# DG O-34:3

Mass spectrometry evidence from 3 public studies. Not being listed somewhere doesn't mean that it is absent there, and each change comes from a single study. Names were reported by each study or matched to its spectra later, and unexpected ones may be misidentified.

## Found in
• skeletal muscle (Danio rerio); 1 study
• A375 cells (Homo sapiens); 1 study
• MIA PaCa-2 cells (Homo sapiens); 1 study